## Uncharacterized protein (LOC107050163) in Gallus gallus

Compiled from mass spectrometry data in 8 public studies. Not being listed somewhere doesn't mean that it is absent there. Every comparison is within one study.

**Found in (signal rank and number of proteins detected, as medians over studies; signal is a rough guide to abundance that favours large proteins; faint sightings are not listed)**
liver | #1100 of 5300 (1 study)
breast muscle | #580 of 1300 (1 study)
brain | #1500 of 6300 (1 study)
chondrogenic micromass culture | #1500 of 5900 (1 study)
midbrain | #2000 of 5800 (1 study)
DT40 cells | #2500 of 4100 (1 study)

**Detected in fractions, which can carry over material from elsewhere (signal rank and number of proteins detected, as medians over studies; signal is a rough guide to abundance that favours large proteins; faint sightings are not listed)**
pectoralis major muscle, sarcoplasmic reticulum | #210 of 1700 (1 study)

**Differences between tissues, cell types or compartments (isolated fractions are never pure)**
Gallus gallus embryo cells | migrasomes (collagen) vs cell body | 2x higher (n=3)